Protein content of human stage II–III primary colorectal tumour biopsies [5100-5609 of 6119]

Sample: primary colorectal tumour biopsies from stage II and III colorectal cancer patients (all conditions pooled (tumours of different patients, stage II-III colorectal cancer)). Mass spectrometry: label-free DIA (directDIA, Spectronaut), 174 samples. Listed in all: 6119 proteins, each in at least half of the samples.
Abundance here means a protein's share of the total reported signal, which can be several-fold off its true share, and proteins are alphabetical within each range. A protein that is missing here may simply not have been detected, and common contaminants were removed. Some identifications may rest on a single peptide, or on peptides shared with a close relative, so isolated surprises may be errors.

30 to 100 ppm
Adenosylhomocysteinase 3 (AHCYL2); Rho GTPase-activating protein 25 (ARHGAP25); Protein HIRA (HIRA); Methylated-DNA--protein-cysteine methyltransferase (MGMT); Large ribosomal subunit protein uL18m (MRPL18); Mitotic-spindle organizing protein 2B (MZT2B/MZT2A); Nucleolar protein 3 (NOL3); Rhomboid-related protein 2 (RHBDL2); Splicing factor, arginine/serine-rich 19 (SCAF1); Sodium bicarbonate cotransporter 3 (SLC4A7); Signal recognition particle 19 kDa protein (SRP19); Vacuolar protein sorting-associated protein 41 homolog (VPS41).

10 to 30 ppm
Angio-associated migratory cell protein (AAMP); Protein AAR2 homolog (AAR2); ATP-dependent translocase ABCB1 (ABCB1); ATP-binding cassette sub-family B member 6 (ABCB6); Alpha/beta hydrolase domain-containing protein 17B (ABHD17B); Alpha/beta hydrolase domain-containing protein 17C (ABHD17C); Abl interactor 2 (ABI2); Isobutyryl-CoA dehydrogenase, mitochondrial (ACAD8); Acylphosphatase-1 (ACYP1); Adenosine deaminase (ADA); Adenosine deaminase 2 (ADA2); Disintegrin and metalloproteinase domain-containing protein 9 (ADAM9); Adhesion G-protein coupled receptor G1 (ADGRG1); Arf-GAP with GTPase, ANK repeat and PH domain-containing protein 1 (AGAP1); Arf-GAP with GTPase, ANK repeat and PH domain-containing protein 3 (AGAP3); Retinaldehyde dehydrogenase 3 (ALDH1A3); Alpha-ketoglutarate-dependent dioxygenase alkB homolog 7, mitochondrial (ALKBH7); Anaphase-promoting complex subunit 2 (ANAPC2); Ankyrin repeat domain-containing protein 17 (ANKRD17); Serine/threonine-protein phosphatase 6 regulatory ankyrin repeat subunit A (ANKRD28); Anoctamin-9 (ANO9); AP-4 complex subunit sigma-1 (AP4S1).
DNA dC->dU-editing enzyme APOBEC-3C (APOBEC3C); Apolipoprotein C-I (APOC1); Apolipoprotein L2 (APOL2); Rho GTPase-activating protein 32 (ARHGAP32); Rho GTPase-activating protein 9 (ARHGAP9); AT-rich interactive domain-containing protein 1B (ARID1B); LisH domain-containing protein ARMC9 (ARMC9); Arylsulfatase B (ARSB); Set1/Ash2 histone methyltransferase complex subunit ASH2 (ASH2L); Isoaspartyl peptidase/L-asparaginase (ASRGL1); ATPase family AAA domain-containing protein 3B (ATAD3B); Activating transcription factor 7-interacting protein 1 (ATF7IP); Ubiquitin-like protein ATG12 (ATG12); Autophagy-related protein 2 homolog A (ATG2A); Phospholipid-transporting ATPase VB (ATP10B); Phospholipid-transporting ATPase IG (ATP11C); Polyamine-transporting ATPase 13A3 (ATP13A3); Calcium-transporting ATPase type 2C member 1 (ATP2C1); V-type proton ATPase subunit D (ATP6V1D); Probable phospholipid-transporting ATPase IIA (ATP9A); Ataxin-2 (ATXN2); Ataxin-2-like protein (ATXN2L).
Beta-2-microglobulin (B2M); Galactosylgalactosylxylosylprotein 3-beta-glucuronosyltransferase 3 (B3GAT3); Acetylgalactosaminyl-O-glycosyl-glycoprotein beta-1,3-N-acetylglucosaminyltransferase (B3GNT6); BAG family molecular chaperone regulator 1 (BAG1); Bromodomain adjacent to zinc finger domain protein 1A (BAZ1A); Branched-chain alpha-ketoacid dehydrogenase kinase (BCKDK); Betaine--homocysteine S-methyltransferase 1 (BHMT); BICD family-like cargo adapter 2 (BICDL2); Biogenesis of lysosome-related organelles complex 1 subunit 3 (BLOC1S3); Biogenesis of lysosome-related organelles complex 1 subunit 4 (BLOC1S4); Biogenesis of lysosome-related organelles complex 1 subunit 5 (BLOC1S5); TATA-binding protein-associated factor 172 (BTAF1); Biotinidase (BTD); 18S rRNA (guanine-N(7))-methyltransferase (BUD23); UPF0696 protein C11orf68 (C11orf68); C4b-binding protein beta chain (C4BPB); UPF0598 protein C8orf82 (C8orf82); Splicing factor C9orf78 (C9orf78); Calcium-dependent secretion activator 1 (CADPS); Calretinin (CALB2); Carnosine N-methyltransferase (CARNMT1); Chromobox protein homolog 1 (CBX1).
Coiled-coil and C2 domain-containing protein 1B (CC2D1B); Coiled-coil domain-containing protein 86 (CCDC86); C-C motif chemokine 15 (CCL15); G2/mitotic-specific cyclin-B1 (CCNB1); Cyclin-K (CCNK); Cell cycle progression protein 1 (CCPG1); Vacuolar fusion protein CCZ1 homolog B (CCZ1B/CCZ1); CD151 antigen (CD151); Scavenger receptor cysteine-rich type 1 protein M160 (CD163L1); CD276 antigen (CD276); CD59 glycoprotein (CD59); Macrosialin (CD68); Anaphase-promoting complex subunit CDC26 (CDC26); Cadherin-11 (CDH11); Cadherin-3 (CDH3); Cadherin-5 (CDH5); Phosphatidate cytidylyltransferase 2 (CDS2); Cell adhesion molecule CEACAM8 (CEACAM8); Major centromere autoantigen B (CENPB); Centromere protein C (CENPC); Centrosomal protein of 170 kDa (CEP170); Cilia- and flagella-associated protein 298 (CFAP298).
Complement factor H-related protein 1 (CFHR1); Properdin (CFP); Chromodomain-helicase-DNA-binding protein 9 (CHD9); Chitotriosidase-1 (CHIT1); Rab proteins geranylgeranyltransferase component A 1 (CHM); Chromosome transmission fidelity protein 18 homolog (CHTF18); Inhibitor of nuclear factor kappa-B kinase subunit alpha (CHUK); Protein Churchill (CHURC1); Citron Rho-interacting kinase (CIT); Creatine kinase S-type, mitochondrial (CKMT2); H(+)/Cl(-) exchange transporter 3 (CLCN3); H(+)/Cl(-) exchange transporter 7 (CLCN7); Claudin-14 (CLDN14); Chloride intracellular channel protein 6 (CLIC6); Ceroid-lipofuscinosis neuronal protein 6 (CLN6); C-Maf-inducing protein (CMIP); Protein cornichon homolog 4 (CNIH4); Metal transporter CNNM3 (CNNM3); Cytochrome c oxidase assembly factor 7 (COA7); Carboxypeptidase N subunit 2 (CPN2); Complement receptor type 1 (CR1); Cysteine-rich protein 1 (CRIP1).
C-reactive protein (CRP); Cartilage-associated protein (CRTAP); CTD small phosphatase-like protein 2 (CTDSPL2); Copper homeostasis protein cutC homolog (CUTC); Cytochrome b5 reductase 4 (CYB5R4); Plasma membrane ascorbate-dependent reductase CYBRD1 (CYBRD1); Cysteine-rich and transmembrane domain-containing protein 1 (CYSTM1); ATP-dependent RNA helicase DDX55 (DDX55); DENN domain-containing protein 2B (DENND2B); Deoxyhypusine synthase (DHPS); Polyprenol dehydrogenase (DHRSX); Probable ATP-dependent RNA helicase DHX34 (DHX34); Disks large-associated protein 4 (DLGAP4); Dystrophin (DMD); DmX-like protein 2 (DMXL2); Dynein axonemal assembly factor 10 (DNAAF10); DnaJ homolog subfamily B member 4 (DNAJB4); Dynamin-3 (DNM3); Docking protein 3 (DOK3); UDP-N-acetylglucosamine--dolichyl-phosphate N-acetylglucosaminephosphotransferase (DPAGT1); Protein DPCD (DPCD); Protein dpy-30 homolog (DPY30).
Dr1-associated corepressor (DRAP1); E3 ubiquitin-protein ligase DZIP3 (DZIP3); Evolutionarily conserved signaling intermediate in Toll pathway, mitochondrial (ECSIT); Polycomb protein EED (EED); EF-hand calcium-binding domain-containing protein 14 (EFCAB14); Ephrin-B1 (EFNB1); Protein EFR3 homolog A (EFR3A); Eukaryotic translation initiation factor 4E-binding protein 2 (EIF4EBP2); Elongator complex protein 2 (ELP2); Elongator complex protein 5 (ELP5); ER membrane protein complex subunit 3 (EMC3); Echinoderm microtubule-associated protein-like 1 (EML1); Endoglin (ENG); Glutamyl aminopeptidase (ENPEP); Ectonucleoside triphosphate diphosphohydrolase 2 (ENTPD2); E1A-binding protein p400 (EP400); Protein 4.2 (EPB42); Ephrin type-A receptor 4 (EPHA4); DNA excision repair protein ERCC-5 (ERCC5); DNA excision repair protein ERCC-6-like (ERCC6L); Glutamate-rich protein 1 (ERICH1); Serine/threonine-protein kinase/endoribonuclease IRE2 (ERN2).
Ena/VASP-like protein (EVL); Exocyst complex component 6 (EXOC6); Exocyst complex component 6B (EXOC6B); Exosome complex component RRP43 (EXOSC8); FAS-associated death domain protein (FADD); Protein FAM118B (FAM118B); Protein FAM133B (FAM133B); Protein FAM83E (FAM83E); Protein FAM8A1 (FAM8A1); Tumor necrosis factor receptor superfamily member 6 (FAS); High affinity immunoglobulin gamma Fc receptor I (FCGR1A); Low affinity immunoglobulin gamma Fc region receptor III-B (FCGR3B); Ferry endosomal RAB5 effector complex subunit 3 (FERRY3); Ketosamine-3-kinase (FN3KRP); Gamma-aminobutyric acid receptor-associated protein-like 2 (GABARAPL2); Galactose-1-phosphate uridylyltransferase (GALT); Beta-1,3-galactosyl-O-glycosyl-glycoprotein beta-1,6-N-acetylglucosaminyltransferase (GCNT1); Beta-1,3-galactosyl-O-glycosyl-glycoprotein beta-1,6-N-acetylglucosaminyltransferase 3 (GCNT3); Ganglioside-induced differentiation-associated protein 1 (GDAP1); Growth/differentiation factor 15 (GDF15); Ribosome-releasing factor 2, mitochondrial (GFM2); Glutamine--fructose-6-phosphate aminotransferase [isomerizing] 2 (GFPT2).
Vitamin K-dependent gamma-carboxylase (GGCX); DNA replication complex GINS protein PSF3 (GINS3); Glycosyltransferase 8 domain-containing protein 1 (GLT8D1); Glycolipid transfer protein (GLTP); GEM-interacting protein (GMIP); Glucosamine-6-phosphate deaminase 2 (GNPDA2); G patch domain-containing protein 1 (GPATCH1); G patch domain-containing protein 4 (GPATCH4); Glypican-6 (GPC6); Alanine aminotransferase 2 (GPT2); Growth factor receptor-bound protein 7 (GRB7); Glutamate receptor ionotropic, NMDA 3A (GRIN3A); GrpE protein homolog 2, mitochondrial (GRPEL2); 5-taurinomethyluridine-[tRNA] synthase subunit GTPB3, mitochondrial (GTPBP3); Glucoside xylosyltransferase 1 (GXYLT1); 2-hydroxyacyl-CoA lyase 1 (HACL1); Hemoglobin subunit gamma-2 (HBG2); Histone deacetylase 4 (HDAC4); Hepatoma-derived growth factor-related protein 3 (HDGFL3); HEAT repeat-containing protein 5B (HEATR5B); Lymphoid-specific helicase (HELLS); Protein Hikeshi (HIKESHI).
HLA class I histocompatibility antigen, alpha chain E (HLA-E); High mobility group protein 20A (HMG20A); Protein Hook homolog 1 (HOOK1); Protein Hook homolog 2 (HOOK2); Protein Hook homolog 3 (HOOK3); Histone PARylation factor 1 (HPF1); Heat shock protein beta-6 (HSPB6); Serine protease HTRA1 (HTRA1); Islet cell autoantigen 1 (ICA1); Gamma-interferon-inducible lysosomal thiol reductase (IFI30); Interferon-induced protein with tetratricopeptide repeats 3 (IFIT3); Interferon gamma receptor 1 (IFNGR1); Insulin-like growth factor-binding protein 7 (IGFBP7); Immunoglobulin heavy variable 3-9 (IGHV3-9/IGHV3-43D); Immunoglobulin kappa variable 1-5 (IGKV1-5); Immunoglobulin lambda variable 1-51 (IGLV1-51); Protein IMPACT (IMPACT); Inositol polyphosphate 4-phosphatase type II (INPP4B); Integrator complex subunit 14 (INTS14); Integrator complex subunit 7 (INTS7); Importin-11 (IPO11); Importin-8 (IPO8).
Inositol 1,4,5-triphosphate receptor associated 1 (IRAG1); Iron-responsive element-binding protein 2 (IREB2); Interferon regulatory factor 2-binding protein 2 (IRF2BP2); Interferon regulatory factor 6 (IRF6); Insulin receptor substrate 2 (IRS2); Immunoglobulin superfamily containing leucine-rich repeat protein (ISLR); T-cell immunomodulatory protein (ITFG1); Integrin beta-6 (ITGB6); Intelectin-2 (ITLN2); Integral membrane protein 2B (ITM2B); Histone acetyltransferase KAT7 (KAT7); BTB/POZ domain-containing protein KCTD5 (KCTD5); Lysine-specific histone demethylase 2 (KDM1B); Kinesin-like protein KIF1C (KIF1C); Kinesin-associated protein 3 (KIFAP3); Kinesin light chain 2 (KLC2); Kelch domain-containing protein 4 (KLHDC4); Tyrosine-protein kinase Lck (LCK); Low-density lipoprotein receptor (LDLR); Low density lipoprotein receptor adapter protein 1 (LDLRAP1); RNA polymerase-associated protein LEO1 (LEO1); LIM domain-containing protein 1 (LIMD1).
Protein LLP homolog (LLPH); VIP36-like protein (LMAN2L); Leupaxin (LPXN); Protein LRATD1 (LRATD1); DISP complex protein LRCH3 (LRCH3); Low-density lipoprotein receptor-related protein 10 (LRP10); Low-density lipoprotein receptor-related protein 4 (LRP4); Volume-regulated anion channel subunit LRRC8C (LRRC8C); Protein LSM14 homolog A (LSM14A); Acyl-protein thioesterase 2 (LYPLA2); Membrane-associated guanylate kinase, WW and PDZ domain-containing protein 1 (MAGI1); Mannosyl-oligosaccharide 1,2-alpha-mannosidase IB (MAN1A2); Microtubule-associated protein 1 light chain 3 beta 2 (MAP1LC3B2/MAP1LC3B); Mitogen-activated protein kinase 8 (MAPK8); Microtubule-associated protein RP/EB family member 3 (MAPRE3); Myoglobin (MB); Methyl-CpG-binding domain protein 1 (MBD1); Methyl-CpG-binding domain protein 3 (MBD3); Mediator of RNA polymerase II transcription subunit 19 (MED19); Mediator of RNA polymerase II transcription subunit 24 (MED24); Mediator of RNA polymerase II transcription subunit 30 (MED30); 7SK snRNA methylphosphate capping enzyme (MEPCE).
Major facilitator superfamily domain-containing protein 6 (MFSD6); Calcium uptake protein 1, mitochondrial (MICU1); Protein MIX23 (MIX23); Melanophilin (MLPH); ER membrane protein complex subunit 5 (MMGT1); Stromelysin-1 (MMP3); MAGUK p55 subfamily member 7 (MPP7); Methylthioribose-1-phosphate isomerase (MRI1); Large ribosomal subunit protein uL14m (MRPL14); Large ribosomal subunit protein bL27m (MRPL27); Large ribosomal subunit protein mL52 (MRPL52); Mesothelin (MSLN); Methenyltetrahydrofolate synthase domain-containing protein (MTHFSD); Phosphatidylinositol-3,5-bisphosphate 3-phosphatase MTMR3 (MTMR3/MTMR4); Mucin-12 (MUC12); Mucin-6 (MUC6); Unconventional myosin-XVB (MYO15B); Inactive N-acetylated-alpha-linked acidic dipeptidase-like protein 2 (NAALADL2); Neural cell adhesion molecule 1 (NCAM1); Condensin complex subunit 2 (NCAPH); Protein NCBP2AS2 (NCBP2AS2); Cytoplasmic protein NCK2 (NCK2).
Nuclear distribution protein nudE homolog 1 (NDE1); NADH dehydrogenase [ubiquinone] 1 alpha subcomplex subunit 8 (NDUFA8); NADH dehydrogenase [ubiquinone] 1 alpha subcomplex assembly factor 4 (NDUFAF4); NADH dehydrogenase [ubiquinone] 1 beta subcomplex subunit 11, mitochondrial (NDUFB11); NADH dehydrogenase [ubiquinone] 1 subunit C2 (NDUFC2); Nectin-1 (NECTIN1); Protein NEDD1 (NEDD1); Nuclear factor 1 C-type (NFIC); NF-X1-type zinc finger protein NFXL1 (NFXL1); Ephexin-1 (NGEF); NHS-like protein 1 (NHSL1); NACHT, LRR and PYD domains-containing protein 2 (NLRP2); NLR family member X1 (NLRX1); Nucleolar protein 6 (NOL6); Nucleolar protein 16 (NOP16); Neuronal cell adhesion molecule (NRCAM); Nuclear respiratory factor 1 (NRF1); Nurim (NRM); Nuclear speckle splicing regulatory protein 1 (NSRP1); 5-cytosine rRNA methyltransferase NSUN4 (NSUN4); Endonuclease III-like protein 1 (NTHL1); Cytosolic Fe-S cluster assembly factor NUBP1 (NUBP1).
Nucleoredoxin (NXN); Olfactomedin-like protein 2B (OLFML2B); Olfactomedin-like protein 3 (OLFML3); Oxysterol-binding protein-related protein 11 (OSBPL11); PAN2-PAN3 deadenylation complex subunit PAN3 (PAN3); Partitioning defective 6 homolog beta (PARD6B); Pterin-4-alpha-carbinolamine dehydratase (PCBD1); PCNA-associated factor (PCLAF); Peroxisomal membrane protein PEX14 (PEX14); GPI inositol-deacylase (PGAP1); Peptidoglycan recognition protein 1 (PGLYRP1); 14 kDa phosphohistidine phosphatase (PHPT1); Piezo-type mechanosensitive ion channel component 1 (PIEZO1); Phosphoinositide 3-kinase regulatory subunit 4 (PIK3R4); Phosphatidylinositol 5-phosphate 4-kinase type-2 beta (PIP4K2B); 1-phosphatidylinositol 4,5-bisphosphate phosphodiesterase beta-4 (PLCB4); Phospholipase D1 (PLD1); Phospholipid scramblase 1 (PLSCR1); Probable thioesterase PNKD (PNKD); Patatin-like phospholipase domain-containing protein 4 (PNPLA4); Calcium-independent phospholipase A2-gamma (PNPLA8); Pogo transposable element with ZNF domain (POGZ).
DNA polymerase beta (POLB); DNA polymerase epsilon catalytic subunit A (POLE); DNA polymerase epsilon subunit 4 (POLE4); DNA-directed RNA polymerase III subunit RPC3 (POLR3C); Proteasome maturation protein (POMP); Protein phosphatase 1A (PPM1A); Protein phosphatase 1 regulatory subunit 12B (PPP1R12B); Serine/threonine-protein phosphatase 2A catalytic subunit beta isoform (PPP2CB); Serine/threonine-protein phosphatase 2A 65 kDa regulatory subunit A beta isoform (PPP2R1B); Serine/threonine-protein phosphatase 4 regulatory subunit 1 (PPP4R1); Serine/threonine-protein phosphatase 4 regulatory subunit 2 (PPP4R2); cAMP-dependent protein kinase type I-beta regulatory subunit (PRKAR1B); cAMP-dependent protein kinase type II-beta regulatory subunit (PRKAR2B); Protein arginine N-methyltransferase 3 (PRMT3); Protein arginine N-methyltransferase 5 (PRMT5); Endothelial protein C receptor (PROCR); Vitamin K-dependent protein Z (PROZ); Ribose-phosphate pyrophosphokinase 1 (PRPS1); Serine protease 23 (PRSS23); Prostasin (PRSS8); Proteasome assembly chaperone 4 (PSMG4); Prostaglandin G/H synthase 1 (PTGS1).
PWWP domain-containing protein 2A (PWWP2A); Peroxisomal membrane protein 2 (PXMP2); Glycogen phosphorylase, muscle form (PYGM); Partner of Y14 and mago (PYM1); Pregnancy zone protein (PZP); Ras-related protein Rab-19 (RAB19); Ras-related protein Rab-3A (RAB3A); Prenylated Rab acceptor protein 1 (RABAC1); Guanine nucleotide exchange factor MSS4 (RABIF); Serine hydrolase RBBP9 (RBBP9); RNA-binding protein 6 (RBM6); Retinol-binding protein 4 (RBP4); RNA-binding protein with multiple splicing (RBPMS); Receptor expression-enhancing protein 3 (REEP3); Receptor expression-enhancing protein 4 (REEP4); Lithostathine-1-alpha (REG1A); Replication factor C subunit 3 (RFC3); RAD50-interacting protein 1 (RINT1); Rho family-interacting cell polarization regulator 1 (RIPOR1); E3 ubiquitin-protein ligase RNF126 (RNF126); Roundabout homolog 1 (ROBO1); RNA polymerase II-associated protein 1 (RPAP1).
Ribosomal protein eL22-like (RPL22L1); Ribosomal protein S6 kinase alpha-5 (RPS6KA5); Ribonucleoside-diphosphate reductase subunit M2 B (RRM2B); Ribosomal RNA-processing protein 8 (RRP8); RUS family member 1 (RUSF1); Serum amyloid A-1 protein (SAA1); Protein Smaug homolog 2 (SAMD4B); Histone deacetylase complex subunit SAP130 (SAP130); Protein-associating with the carboxyl-terminal domain of ezrin (SCYL3); Succinate dehydrogenase assembly factor 2, mitochondrial (SDHAF2); Succinate dehydrogenase [ubiquinone] cytochrome b small subunit, mitochondrial (SDHD); Translocation protein SEC62 (SEC62); Ethanolaminephosphotransferase 1 (SELENOI); Protein adenylyltransferase SelO, mitochondrial (SELENOO); Selenoprotein S (SELENOS); Septin-1 (SEPTIN1); Plasma serine protease inhibitor (SERPINA5); Thyroxine-binding globulin (SERPINA7); Splicing factor 3A subunit 2 (SF3A2); Vesicle transport protein SFT2B (SFT2D2); Delta-sarcoglycan (SGCD); Epsilon-sarcoglycan (SGCE).
SH3 domain-binding protein 4 (SH3BP4); Protein Shroom3 (SHROOM3); SID1 transmembrane family member 2 (SIDT2); SLAIN motif-containing protein 2 (SLAIN2); Monocarboxylate transporter 4 (SLC16A3); Long-chain fatty acid transport protein 3 (SLC27A3); Solute carrier family 35 member E1 (SLC35E1); Zinc transporter ZIP11 (SLC39A11); Anion exchange protein 2 (SLC4A2); Electrogenic sodium bicarbonate cotransporter 1 (SLC4A4); Sodium/glucose cotransporter 1 (SLC5A1); Solute carrier family 67 member A1 (SLC67A1); Large neutral amino acids transporter small subunit 1 (SLC7A5); SWI/SNF-related matrix-associated actin-dependent regulator of chromatin subfamily A containing DEAD/H box 1 (SMARCAD1); Small integral membrane protein 22 (SMIM22); Survival of motor neuron-related-splicing factor 30 (SMNDC1); U2 small nuclear ribonucleoprotein B'' (SNRPB2); Sorting nexin-13 (SNX13); Sterol O-acyltransferase 1 (SOAT1); Suppressor of cytokine signaling 3 (SOCS3); Transcription factor SOX-9 (SOX9); Sperm-associated antigen 7 (SPAG7).
Spastin (SPAST); Protein spinster homolog 1 (SPNS1); Spondin-1 (SPON1); Microtubule nucleation factor SSNA1 (SSNA1); RNA polymerase II subunit A C-terminal domain phosphatase SSU72 (SSU72); Starch-binding domain-containing protein 1 (STBD1); STING ER exit protein (STEEP1); Synaptotagmin-like protein 4 (SYTL4); Transcription initiation factor TFIID subunit 2 (TAF2); Transcription initiation factor TFIID subunit 4 (TAF4); Transgelin-3 (TAGLN3); Tax1-binding protein 1 (TAX1BP1); Tubulin-specific chaperone cofactor E-like protein (TBCEL); T-complex protein 11-like protein 1 (TCP11L1); Tyrosyl-DNA phosphodiesterase 1 (TDP1); Tectonin beta-propeller repeat-containing protein 1 (TECPR1); Telomeric repeat-binding factor 2 (TERF2); tRNA (32-2'-O)-methyltransferase regulator THADA (THADA); THO complex subunit 5 (THOC5); tRNA (guanine(6)-N(2))-methyltransferase THUMP3 (THUMPD3); Protein timeless homolog (TIMELESS); Mitochondrial import inner membrane translocase subunit Tim10 (TIMM10).
Mitochondrial import inner membrane translocase subunit Tim17-B (TIMM17B); Mitochondrial import inner membrane translocase subunit Tim21 (TIMM21); Complex I assembly factor TIMMDC1, mitochondrial (TIMMDC1); Transmembrane protein 11, mitochondrial (TMEM11); Transmembrane protein 168 (TMEM168); Transmembrane protein 201 (TMEM201); Transmembrane protein 209 (TMEM209); Transmembrane protein with metallophosphoesterase domain (TMPPE); Tumor necrosis factor receptor superfamily member 10B (TNFRSF10B); TRAF2 and NCK-interacting protein kinase (TNIK); Torsin-3A (TOR3A); Tubulin polymerization-promoting protein (TPPP); Tumor necrosis factor receptor type 1-associated DEATH domain protein (TRADD); Trafficking protein particle complex subunit 6A (TRAPPC6A); Trafficking protein particle complex subunit 9 (TRAPPC9); E3 ubiquitin-protein ligase TRIM32 (TRIM32); Transient receptor potential cation channel subfamily V member 2 (TRPV2); Pseudouridylate synthase TRUB2, mitochondrial (TRUB2); TSC22 domain family protein 1 (TSC22D1); Pre-rRNA-processing protein TSR2 homolog (TSR2); Tetratricopeptide repeat protein 27 (TTC27); Gamma-tubulin complex component 4 (TUBGCP4).
UDP-glucose:glycoprotein glucosyltransferase 2 (UGGT2); UDP-glucuronosyltransferase 1A6 (UGT1A6); E3 ubiquitin-protein ligase UHRF2 (UHRF2); Ubiquinol-cytochrome-c reductase complex assembly factor 3 (UQCC3); Nucleolar pre-ribosomal-associated protein 1 (URB1); Ubiquitin-related modifier 1 (URM1); Something about silencing protein 10 (UTP3); Vesicle-associated membrane protein 8 (VAMP8); Vang-like protein 1 (VANGL1); Vascular endothelial zinc finger 1 (VEZF1); Vacuole membrane protein 1 (VMP1); Pantetheine hydrolase VNN2 (VNN2); Intermembrane lipid transfer protein VPS13B (VPS13B); Vacuolar protein sorting-associated protein 26C (VPS26C); Vacuolar protein sorting-associated protein 33A (VPS33A); Vacuolar protein sorting-associated protein 37B (VPS37B); Vacuolar protein sorting-associated protein 8 homolog (VPS8); Wings apart-like protein homolog (WAPL); Tryptophan--tRNA ligase, mitochondrial (WARS2); WASH complex subunit 3 (WASHC3); WW domain-binding protein 11 (WBP11); WD repeat- and FYVE domain-containing protein 4 (WDFY4).
WD repeat-containing protein 41 (WDR41); WD repeat-containing protein 48 (WDR48); WD repeat domain phosphoinositide-interacting protein 1 (WIPI1); Exportin-6 (XPO6); Protein YIPF5 (YIPF5); Threonylcarbamoyl-AMP synthase (YRDC); Transcriptional repressor protein YY1 (YY1); Zinc finger CCCH domain-containing protein 18 (ZC3H18); Zinc finger protein-like 1 (ZFPL1); Zinc finger FYVE domain-containing protein 16 (ZFYVE16); Zinc finger CCCH-type with G patch domain-containing protein (ZGPAT); Zinc finger matrin-type protein 2 (ZMAT2); NFX1-type zinc finger-containing protein 1 (ZNFX1); Zinc finger Ran-binding domain-containing protein 2 (ZRANB2).